Title: Chlorocebus sabaeus CPSF4 (Cleavage and polyadenylation specific factor 4)

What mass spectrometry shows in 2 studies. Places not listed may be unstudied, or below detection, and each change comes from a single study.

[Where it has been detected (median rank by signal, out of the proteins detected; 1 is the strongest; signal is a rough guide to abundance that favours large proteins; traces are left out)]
Vero E6 cells (Chlorocebus sabaeus with Severe acute respiratory syndrome coronavirus 2): no. 2400 of 6100 (1 study)
Vero E6 cells: no. 2400 of 6100 (1 study)
COS-7 cells: no. 3900 of 7900 (1 study)